**orf19.8448, Mitochondrial 54S ribosomal protein YmL24/YmL14 in Candida albicans [Q5AHG8]**

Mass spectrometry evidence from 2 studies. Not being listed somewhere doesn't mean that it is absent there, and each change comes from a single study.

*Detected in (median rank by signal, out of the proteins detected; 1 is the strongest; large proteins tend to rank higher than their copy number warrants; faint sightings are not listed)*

cultured cells — rank 1500 of 3300 (1 study)
bone marrow-derived macrophages (Mus musculus with Candida albicans) — rank 3700 of 9300 (1 study)

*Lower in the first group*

Lee medium vs YNB minimal medium, in Candida albicans SC5314 cells: 2.6× (n=4)